# ybcL (UPF0098 protein YbcL) in Escherichia coli [P77368]

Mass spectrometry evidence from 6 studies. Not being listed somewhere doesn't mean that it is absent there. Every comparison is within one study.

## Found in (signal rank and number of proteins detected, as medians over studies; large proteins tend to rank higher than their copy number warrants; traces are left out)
  biofilm — rank 1300 of 2600 (1 study)

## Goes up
  editing-deficient IleRS vs wild-type IleRS, both with clpB deletion and valine added — Escherichia coli K-12 cells — 5x (n=4)
  valine added vs no addition, editing-deficient IleRS — Escherichia coli K-12 cells — 3.7x (n=4)
  norvaline added vs no addition, editing-deficient IleRS — Escherichia coli K-12 cells — 4.1x (n=4)
  nanopillar surface NW-850-5 vs smooth titanium control surface — Escherichia coli K12 cells recovered from titanium discs after 24 h — 1.6x (n=3)

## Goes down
  aerobic vs anaerobic growth, wild type — Escherichia coli K-12 MG1655 cells grown in MOPS glucose minimal medium — 2.4x (n=3)
  nitroxoline-resistant mutant M7 vs wild type — Escherichia coli ATCC 25922 grown to early stationary phase in Mueller-Hinton broth — 1.6x (n=4)
  corramycin (0.125x MIC) vs DMSO — Escherichia coli ATCC 25922 cells grown in LB to early stationary phase — 2.4x (n=4)